## YMR124W – Uncharacterized protein YMR124W, Saccharomyces cerevisiae [P39523]

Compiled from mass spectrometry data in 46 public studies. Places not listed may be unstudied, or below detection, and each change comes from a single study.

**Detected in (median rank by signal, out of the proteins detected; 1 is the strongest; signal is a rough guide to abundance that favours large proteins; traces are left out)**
colonies  #540 of 2500 (1 study)
cultured cells  #1900 of 3700 (34 studies, middle half 1300 to 2300)

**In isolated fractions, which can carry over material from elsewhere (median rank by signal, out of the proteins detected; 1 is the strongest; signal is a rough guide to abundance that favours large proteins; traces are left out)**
cultured cells, insoluble fraction  #540 of 3200 (1 study)

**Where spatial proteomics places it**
plasma membrane  yeast cells

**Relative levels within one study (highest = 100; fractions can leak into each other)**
fractions of cultured cells: ER membranes, Rtn1 immunoisolation 100, crude membranes 68, whole 44, carbonate-washed membranes 29
fractions of cultured cells: 30 kDa filter retentate 100, 50 kDa filter retentate 81, 100 kDa filter retentate 25

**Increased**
mitochondria isolated from Saccharomyces cerevisiae YPH499 cells | 37 °C vs 23 °C in wild type | 1.6× (n=4)

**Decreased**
chromatin fraction of alpha-factor G1-arrested Saccharomyces cerevisiae cells | Zeocin vs untreated, in wild-type cells | 1.4× (n=3)
clarified lysate of Saccharomyces cerevisiae BY4742 cells from log-phase culture | desiccated and rehydrated soluble fraction vs total lysate | 1.5× (n=3)

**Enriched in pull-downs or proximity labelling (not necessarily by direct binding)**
anti-GFP pull-downs from rapamycin-treated Saccharomyces cerevisiae cells | eGFP-Atg8 pull-down vs untagged control | 2.3× (n=4)
anti-GFP pull-downs from phosphate-starved (8 h) Saccharomyces cerevisiae cells | Atg1-3GFP pull-down in atg11 deletion cells vs GFP alone | 5.4× (n=4)
streptavidin pull-downs from Saccharomyces cerevisiae cells overexpressing Pex3 under the TEF1 promoter, grown in YPAD with biotin | Pex3-TurboID pull-down vs control without TurboID, both with 100 µM biotin for 3 h | quantified only in Pex3-TurboID (n=3)
streptavidin pull-downs from biotin-labelled Saccharomyces cerevisiae cells treated with rapamycin (200 ng/ml, 30 min) | TurboID-V5-Rts3 vs TurboID-V5-Envy | 2.2× (n=3)

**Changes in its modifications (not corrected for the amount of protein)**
S139 phosphorylation (P39523): Saccharomyces cerevisiae BY4741 cells | starvation vs exponential growth | 2.5× lower (n=2)
S262 phosphorylation (P39523): Saccharomyces cerevisiae BY4741 cells | starvation vs exponential growth | 2.7× higher (n=2)
S265 phosphorylation (P39523): Saccharomyces cerevisiae wild-type cells grown in synthetic dextrose complete medium | nitrogen starvation vs exponential growth, wild type | 2.3× lower (n=6)
S293 phosphorylation (P39523): Saccharomyces cerevisiae BY4741 cells | starvation vs exponential growth | 1.5× lower (n=2)
S297 phosphorylation (P39523): Saccharomyces cerevisiae cells grown in SD medium | heat shock vs exponential growth, both untreated | 8.8× lower (n=3)
S297 phosphorylation (P39523): Saccharomyces cerevisiae BY4741 cells | starvation vs exponential growth | 2.7× lower (n=2)
S300 phosphorylation (P39523): Saccharomyces cerevisiae cells grown in SD medium | heat shock vs exponential growth, both untreated | quantified only in exponential untreated (n=3)
S348 phosphorylation (P39523): W303 Saccharomyces cerevisiae cells synchronized in G1 with alpha factor and released | nocodazole mitotic arrest (90 min) vs early S-phase (30 min) after release from G1 | 1.3× lower (n=3)
S348 phosphorylation (P39523): Saccharomyces cerevisiae cells grown in SD medium | 8 days of starvation vs exponential growth, both untreated | 13× lower (n=3)
S348 phosphorylation (P39523): Saccharomyces cerevisiae cells grown in SD medium | heat shock vs exponential growth, both untreated | 7.3× lower (n=3)
S348 phosphorylation (P39523): Saccharomyces cerevisiae BY4741 cells | starvation vs exponential growth | 3× lower (n=2)
S356 phosphorylation (P39523): Saccharomyces cerevisiae cells grown in SD medium | PKA inhibitor vs untreated, in exponential growth | 3.1× higher (n=3)
S356 phosphorylation (P39523): Saccharomyces cerevisiae cells grown in SD medium | 8 days of starvation vs exponential growth, both untreated | 2× higher (n=3)
S396 phosphorylation (P39523): Saccharomyces cerevisiae wild-type cells grown in synthetic dextrose complete medium | nitrogen starvation vs exponential growth, wild type | 2.3× lower (n=6)
S423 phosphorylation (P39523): Saccharomyces cerevisiae wild-type cells grown in synthetic dextrose complete medium | nitrogen starvation vs exponential growth, wild type | 1.5× higher (n=6)
S425 phosphorylation (P39523): Saccharomyces cerevisiae wild-type cells grown in synthetic dextrose complete medium | nitrogen starvation vs exponential growth, wild type | 1.6× higher (n=6)
S429 phosphorylation (P39523): Saccharomyces cerevisiae wild-type cells grown in synthetic dextrose complete medium | nitrogen starvation vs exponential growth, wild type | 1.5× higher (n=6)
S553 phosphorylation (P39523): Saccharomyces cerevisiae wild-type cells grown in synthetic dextrose complete medium | nitrogen starvation vs exponential growth, wild type | 1.5× lower (n=6)
S568 phosphorylation (P39523): Saccharomyces cerevisiae wild-type cells grown in synthetic dextrose complete medium | nitrogen starvation vs exponential growth, wild type | 1.6× lower (n=6)
S575 phosphorylation (P39523): W303 Saccharomyces cerevisiae cells synchronized in G1 with alpha factor and released | nocodazole mitotic arrest (90 min) vs early S-phase (30 min) after release from G1 | 1.8× lower (n=3)
S586 phosphorylation (P39523): Saccharomyces cerevisiae BY4741 cells | starvation vs exponential growth | 4.2× lower (n=2)
S649 phosphorylation (P39523): Saccharomyces cerevisiae BY4741 cells | starvation vs exponential growth | 11× lower (n=2)
S653 phosphorylation (P39523): Saccharomyces cerevisiae wild-type cells grown in synthetic dextrose complete medium | nitrogen starvation vs exponential growth, wild type | 1.7× lower (n=6)
S747 phosphorylation (P39523): Saccharomyces cerevisiae wild-type cells grown in synthetic dextrose complete medium | nitrogen starvation vs exponential growth, wild type | 1.6× higher (n=6)
S753 phosphorylation (P39523): Saccharomyces cerevisiae wild-type cells grown in synthetic dextrose complete medium | nitrogen starvation vs exponential growth, wild type | 1.6× lower (n=6)
S757 phosphorylation (P39523): Saccharomyces cerevisiae wild-type cells grown in synthetic dextrose complete medium | nitrogen starvation vs exponential growth, wild type | 1.6× lower (n=6)
S766 phosphorylation (P39523): Saccharomyces cerevisiae BY4741 cells | starvation vs exponential growth | 2.8× higher (n=2)
S795 phosphorylation (P39523): W303 Saccharomyces cerevisiae cells synchronized in G1 with alpha factor and released | nocodazole mitotic arrest (90 min) vs early S-phase (30 min) after release from G1 | 1.3× lower (n=3)
T10 phosphorylation (P39523): Saccharomyces cerevisiae wild-type cells grown in synthetic dextrose complete medium | nitrogen starvation vs exponential growth, wild type | 5.7× higher (n=6)
T210 phosphorylation (P39523): Saccharomyces cerevisiae cells grown in synthetic dextrose complete medium | rapamycin for 1 h vs untreated, in npr1 deletion cells | 1.6× higher (n=3)
T493 phosphorylation (P39523): Saccharomyces cerevisiae cells grown in synthetic dextrose complete medium | rim15 deletion vs wild type, both treated with rapamycin for 1 h | 2.4× lower (n=3)
T493 phosphorylation (P39523): Saccharomyces cerevisiae wild-type cells grown in synthetic dextrose complete medium | nitrogen starvation vs exponential growth, wild type | 3.5× lower (n=6)
T667 phosphorylation (P39523): Saccharomyces cerevisiae wild-type cells grown in synthetic dextrose complete medium | nitrogen starvation vs exponential growth, wild type | 3.4× lower (n=6)